**Effect of blue-light-induced RPA2 condensation on RPA2 proximity partners in human U-2 OS cells**

In U-2 OS osteosarcoma cells, which maintain telomeres through alternative lengthening of telomeres, RPA2 was fused to the biotin ligase TurboID, mCherry and the light-sensitive Cry2 domain. Blue light oligomerises Cry2 and drives the RPA2 fusion into condensates without damaging DNA. Proteins near RPA2 were biotinylated during a short biotin pulse, with or without simultaneous illumination, and captured on streptavidin to see which partners depend on condensation.

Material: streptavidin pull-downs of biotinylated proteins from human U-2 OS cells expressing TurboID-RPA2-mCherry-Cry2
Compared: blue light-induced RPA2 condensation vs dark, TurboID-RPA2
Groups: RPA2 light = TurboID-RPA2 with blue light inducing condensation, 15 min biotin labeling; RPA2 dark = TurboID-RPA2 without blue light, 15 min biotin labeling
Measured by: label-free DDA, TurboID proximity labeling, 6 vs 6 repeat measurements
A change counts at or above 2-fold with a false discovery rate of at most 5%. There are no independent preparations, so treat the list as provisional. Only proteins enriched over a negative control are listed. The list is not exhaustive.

Of 1263 proteins tested, 6 were higher and none lower in “RPA2 light” than in “RPA2 dark”.

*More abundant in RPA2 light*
NEXN (Nexilin)  2.4-fold, q=0.0004
SNAP23 (Synaptosomal-associated protein 23)  2.3-fold, q=0.006
RMI1 (RecQ-mediated genome instability protein 1)  2.3-fold, q=8e-05
MYO1D (Unconventional myosin-Id)  2.3-fold, q=2e-06
CENPX (Centromere protein X)  2.1-fold, q=0.0003
TOP3A (DNA topoisomerase 3-alpha)  2.1-fold, q=2e-06

RMI1 and TOP3A, two subunits of the BLM–TOP3A–RMI complex that dissolves recombination intermediates, gain proximity to RPA2 when condensation is induced, as do CENPX, a partner of FANCM. NEXN, SNAP23 and MYO1D are less obviously connected to RPA biology. The comparison comes from a single experiment measured repeatedly, so biological variation between independent cultures is not captured.